# Trim24 Transcription intermediary factor 1-alpha, Mus musculus

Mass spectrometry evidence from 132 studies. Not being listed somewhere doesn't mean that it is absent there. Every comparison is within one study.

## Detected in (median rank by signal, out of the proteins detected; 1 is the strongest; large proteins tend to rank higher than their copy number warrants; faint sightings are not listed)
- hepatoma cells  #1600 of 8600 (1 study)
- gastruloids  #1400 of 5000 (1 study)
- retinal progenitor cells  #1400 of 4700 (1 study)
- cortical GFP-negative cells  #1400 of 4700 (1 study)
- neural stem cells  #1700 of 6200 (2 studies, 940 to 2400)
- embryonic stem cells  #1500 of 5000 (25 studies, middle half 1300 to 1800)
- embryo head  #1900 of 7400 (1 study)
- pluripotent stem cells  #1900 of 7000 (1 study)
- KP-1 cells  #1400 of 3600 (1 study)
- somites  #2200 of 7500 (1 study)
- anterior presomitic mesoderm  #2300 of 7500 (1 study)
- posterior presomitic mesoderm  #2300 of 7400 (1 study)
- B cells  #2300 of 6800 (2 studies, 1400 to 3100)
- CGR8 cells  #2200 of 6000 (1 study)
- embryo  #2200 of 5700 (1 study)
- neocortex  #2200 of 5100 (1 study)
- spermatogonia  #2400 of 5900 (2 studies, 1600 to 3100)
- KPK cells  #1900 of 3700 (1 study)
- head  #2400 of 5800 (1 study)
- Hepa 1-6 cells  #2800 of 7800 (1 study)
- blastocyst  #2400 of 5100 (2 studies, 1900 to 2900)
- cortical neurons (Mus musculus with West Nile virus)  #2400 of 4800 (1 study)
- MH22a cells  #2800 of 6300 (1 study)
- Th17 cells  #2800 of 6000 (1 study)
- skin fibroblasts  #2600 of 5400 (1 study)
- round spermatids  #2800 of 6100 (2 studies, 2100 to 3500)
- lung adenocarcinoma cells  #2800 of 5500 (1 study)
- spermatocytes  #3200 of 7000 (1 study)
- lymph node T cells  #3300 of 7000 (1 study)
- ML-1 cells  #3400 of 7000 (1 study)
- intestinal organoids  #2700 of 4600 (1 study)
- femur  #3200 of 6200 (1 study)
- induced regulatory T cells  #2500 of 3800 (1 study)
- blood progenitor cells  #3800 of 8300 (1 study)
- spleen  #3600 of 7600 (2 studies, 3000 to 4200)
- Th2 cells  #3500 of 7200 (2 studies, 3100 to 4000)
- mIMCD3 cells  #3100 of 5400 (1 study)
- spleen B cells  #3300 of 5900 (2 studies, 3300 to 3400)
- cortical neurons  #3400 of 6000 (5 studies, 1300 to 4100)
- activated CD4+ T cells  #3100 of 4800 (1 study)
- MIN6 cells  #4100 of 8300 (1 study)
- activated splenocytes  #3200 of 5000 (1 study)
- Neuro-2a cells  #3900 of 7200 (2 studies, 3400 to 4400)
- microglia  #3900 of 7000 (5 studies, 3300 to 4900)
- colon epithelium (Mus musculus with Citrobacter rodentium)  #3700 of 6300 (1 study)
- embryonic fibroblasts  #4100 of 7300 (4 studies, 2100 to 5000)
- immortalized bone marrow-derived macrophages  #3900 of 6300 (1 study)
- pelvis  #3800 of 6100 (1 study)
- colon epithelial cells  #4200 of 7300 (2 studies, 4000 to 4500)
- glomeruli  #4900 of 9700 (1 study)
- B16 cells  #3700 of 5600 (1 study)
- testis  #4400 of 7800 (4 studies, 2000 to 4400)
- LLC cells  #3700 of 5500 (1 study)
- activated B cells  #4500 of 7800 (2 studies, 4200 to 4800)
- astrocytes  #4100 of 6200 (1 study)
- IMG microglial cells  #4700 of 8100 (1 study)
- CD4+ T cells  #4400 of 7200 (4 studies, 3300 to 5000)
- podocytes  #4500 of 7400 (1 study)
- T cells  #4400 of 6800 (2 studies, 4200 to 4600)
- B16-F10 cells  #4600 of 7400 (1 study)
- ovary  #4800 of 7900 (1 study)
- thymus  #4900 of 7900 (2 studies, 4600 to 5300)
- CD8+ T cells  #4700 of 7100 (3 studies, 3600 to 4900)
- primary neurons  #5400 of 9200 (1 study)
- liver  #4900 of 7600 (4 studies, 1400 to 7000)
- pancreatic cancer cells  #4800 of 7100 (1 study)
- muscle stem cells  #4700 of 6900 (1 study)
- kidney glomerulus  #5300 of 8800 (1 study)
- fibroblasts  #5500 of 7900 (1 study)
- kidney  #5700 of 8200 (3 studies, 2800 to 6600)
- visceral adipose tissue  #6100 of 8700 (1 study)
- brain  #6800 of 9900 (1 study)

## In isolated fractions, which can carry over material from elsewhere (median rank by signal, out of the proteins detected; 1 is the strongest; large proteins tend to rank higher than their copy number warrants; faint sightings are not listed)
- embryonic stem cells, mitotic chromosomes  #160 of 3100 (1 study)
- early differentiated embryonic stem cells, chromatin  #440 of 4200 (1 study)
- embryonic stem cells, chromatin  #470 of 3700 (4 studies, 280 to 740)
- embryonic stem cells, nucleus  #610 of 4900 (2 studies, 220 to 1000)
- epiblast stem cells, chromatin  #720 of 4000 (1 study)
- pluripotent stem cells, chromatin  #1100 of 5600 (1 study)
- stem cells, chromatin  #1200 of 4600 (1 study)

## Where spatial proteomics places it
- nucleus, non-chromatin  E14TG2a cells

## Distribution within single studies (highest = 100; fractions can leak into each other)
- blastocyst 100, morula 42, MII oocytes 22, late 1-cell embryo 21, down to 4-cell embryo 12
- microglia 100, BV-2 cells 3, cultured microglia 2
- fractions of neural stem cells: nucleus 100, whole 37, cytosol 24

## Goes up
- blastocyst vs full-grown oocyte — blastocysts from C57BL/6J female x PWK/PhJ male mice, cultured in vitro from 8-cell embryos vs full-grown oocytes of C57BL/6J female mice — quantified only in Blastocyst (n=2)
- 2i + LIF medium vs serum + LIF medium — chromatin purified by SPACE from 46C mouse embryonic stem cells — 1.7× (n=2)
- Slc33a1 knockout with empty vector vs Slc33a1 cDNA add-back — Slc33a1 knockout KPK mouse lung cancer cells — 1.4× (n=3)
- CCl4 vs olive oil control — liver of male C57BL/6 mice — 1.7× (n=3)
- morula vs 8-cell embryo — mouse oocytes and preimplantation embryos — 2.1× (n=3)
- early diplotene vs late pachytene spermatocytes — sorted male germ cells from mouse testis — 1.5× (n=3)

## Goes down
- LPS + IL-4 stimulation vs naive — primary B cells from mouse lymph nodes, activated in culture — 8.2× (n=3)
- activated vs naive — primary B cells from mouse lymph nodes — 2.8× (n=3)
- LPS and IL-4 (24 h) vs naive — CD19+ B cells sorted from lymph nodes of adult C57BL/6 mice — 2.2× (n=3)
- anti-CD40 (40 h) vs naive — B cells purified from lymph nodes of adult C57BL/6 mice — 1.7× (n=3)
- anti-IgM (40 h) vs naive — B cells purified from lymph nodes of adult C57BL/6 mice — 1.6× (n=3)
- anti-IgM + anti-CD40 (40 h) vs naive — B cells purified from lymph nodes of adult C57BL/6 mice — 2.1× (n=3)
- anti-IgM + anti-CD40 + IL-4 (40 h) vs naive — B cells purified from lymph nodes of adult C57BL/6 mice — 1.8× (n=3)
- anti-IgM + IL-4 (40 h) vs naive — B cells purified from lymph nodes of adult C57BL/6 mice — 1.8× (n=3)
- Compound 27 Elovl1 inhibitor (5 days) vs vehicle — cytoplasmic fraction of bone marrow cells from INR leukemic mice co-cultured with bone marrow endothelial cells — 1.7× (n=3)
- CD3/CD28 activation for 48 h vs non-stimulated, empty vector — primary CD4+ T cells from mice transduced with an empty vector — 1.7× (n=4)
- day 3 vs day 0 of reprogramming, wild-type — mouse embryonic fibroblasts and early iPSC colonies during reprogramming with Yamanaka factors — 1.6× (n=3)
- day 3 vs day 0 of reprogramming, CYLD-deficient — mouse embryonic fibroblasts and early iPSC colonies during reprogramming with Yamanaka factors — 1.9× (n=3)
- serum/LIF steady state vs 2iL ground state — mouse E14Tg2a embryonic stem cells — 1.6× (n=3)
- 72 h vs 0 h — mouse embryonic stem cell-derived gastruloids — 1.5× (n=3)
- 96 h vs 0 h — mouse embryonic stem cell-derived gastruloids — 1.9× (n=3)
- 120 h vs 0 h — mouse embryonic stem cell-derived gastruloids — 1.6× (n=3)
- differentiated enterocyte-like state (Wnt inhibition with IWP-2) vs crypt-like state (Wnt stimulation with CHIR99021) — mini-gut organoids grown from mouse Lgr5+ intestinal stem cells in Matrigel — 2.4× (n=3)
- differentiated (Wnt inhibition, IWP-2) vs crypt-like (Wnt stimulation, CHIR99021) — mini-gut organoids grown in Matrigel from mouse Lgr5+ intestinal stem cells — 2.4× (n=3)
- 4 weeks vs 1 week of age — kidney of C57BL/6J mice — 2.3× (n=10)
- Slc6a6 (TauT) knockout vs wild type — Lin-negative leukemia stem cells sorted from spleens of leukemic mice — 1.6× (n=5)
- NPLC0393 vs no NPLC0393, both with CCl4 — liver of male C57BL/6 mice — 1.5× (n=3)
- IgE and IL-4 vs untreated — cultured primary mouse mast cells — 1.8× (n=4)
- postnatal day 15 vs day 10 — oocytes isolated from mouse ovaries — 1.8× (n=6)
- Pkp2 conditional knockout vs control — right ventricle of mice — 2.4× (n=5)

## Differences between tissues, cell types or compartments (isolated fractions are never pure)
- GFP-positive interneurons vs GFP-negative cells, both sham — Mus musculus — 1.7× lower (n=6)
- RFP-positive vs reporter-negative cells — FACS-sorted cells from mouse embryonic stem cell-derived gastruloids — 1.5× lower (n=3)
- nucleus vs whole cell input — mouse neural stem cells — 2.7× higher (n=4)
- nucleus vs cytosol — mouse neural stem cells — 4× higher (n=4)

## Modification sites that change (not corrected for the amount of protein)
- S1026 phosphorylation (Q64127): 32 °C vs 37 °C, both in 350 mOsm/l medium — quiescent primary lung fibroblasts from mice, grown to confluence in culture — 2× higher (n=2)
- S1029 phosphorylation (Q64127): etoposide (0.5 µM, 4 h) vs untreated — mouse embryonic stem cells grown in SILAC medium — 1.7× higher (n=2)
- S1043 phosphorylation (Q64127): 4OHT induction of cRAF-ErT2 (2 h) vs non-induced, both with DMSO — Erk1-knockout, Erk2-null mouse embryonic stem cells expressing analogue-sensitive Erk2 Q103A and inducible cRAF-ErT2 — 2.3× higher (n=3)
- S1043 phosphorylation (Q64127): 1-NM-PP1 vs DMSO pretreatment, both with 4OHT induction — Erk1-knockout, Erk2-null mouse embryonic stem cells expressing analogue-sensitive Erk2 Q103A and inducible cRAF-ErT2 — 3.7× lower (n=3)
- S541 phosphorylation (Q64127): 32 °C vs 37 °C, both in 350 mOsm/l medium — quiescent primary lung fibroblasts from mice, grown to confluence in culture — 1.4× higher (n=2)
- S655 phosphorylation (Q64127): dexamethasone vs untreated, both insulin-stimulated — mouse 3T3-L1 adipocytes differentiated in culture — 1.8× higher (n=4)
- S655 phosphorylation (Q64127): dexamethasone vs untreated, both unstimulated — mouse 3T3-L1 adipocytes differentiated in culture — 2.1× higher (n=4)
- S655 phosphorylation (Q64127): EPO vs untreated, wild-type JAK2 — mouse Ba/F3 pro-B cells expressing JAK2 — quantified only in WT EPO (n=4)
- S668 phosphorylation (Q64127): EPO vs untreated, wild-type JAK2 — mouse Ba/F3 pro-B cells expressing JAK2 — quantified only in WT untreated (n=4)
- S679 phosphorylation (Q64127): dexamethasone vs untreated, both unstimulated — mouse 3T3-L1 adipocytes differentiated in culture — 3.1× higher (n=4)
- S688 phosphorylation (Q64127): Ybx1 shRNA knockdown vs non-targeting shRNA — mouse Ba/F3 pro-B cells expressing JAK2 V617F — quantified only in shNT control (n=4)
- S745 phosphorylation (Q64127): ruxolitinib and EPO vs EPO alone, wild-type JAK2 — mouse Ba/F3 pro-B cells expressing JAK2 — quantified only in WT RUX+EPO (n=4)
- S745 phosphorylation (Q64127): 32 °C vs 37 °C, both in 350 mOsm/l medium — quiescent primary lung fibroblasts from mice, grown to confluence in culture — 1.4× higher (n=2)
- S772 phosphorylation (Q64127): etoposide (0.5 µM, 4 h) vs untreated — mouse embryonic stem cells grown in SILAC medium — 3.4× higher (n=2)
- S809 phosphorylation (UID119741): 1 Gy X-rays vs unirradiated, 0.5 h after irradiation, in Xrcc5 (Ku80) knockout cells — Xrcc5 (Ku80) knockout mouse IB10 embryonic stem cells — 2.1× higher (n=4)
- S812 phosphorylation (Q64127): JAK2 V617F vs wild-type JAK2, both untreated — mouse Ba/F3 pro-B cells expressing JAK2 — 1.9× higher (n=4)
- S812 phosphorylation (Q64127): EPO vs untreated, wild-type JAK2 — mouse Ba/F3 pro-B cells expressing JAK2 — 2.1× higher (n=4)
- S812 phosphorylation (Q64127): ruxolitinib and EPO vs EPO alone, wild-type JAK2 — mouse Ba/F3 pro-B cells expressing JAK2 — 1.5× lower (n=4)
- S812 phosphorylation (Q64127): quizartinib (24 h) vs untreated — mouse Ba/F3 cells expressing FLT3-ITD with the insertion in the juxtamembrane domain — 1.7× higher (n=4)
- T1044 phosphorylation (Q64127): 1-NM-PP1 vs DMSO pretreatment, both with 4OHT induction — Erk1-knockout, Erk2-null mouse embryonic stem cells expressing analogue-sensitive Erk2 Q103A and inducible cRAF-ErT2 — 3.6× lower (n=3)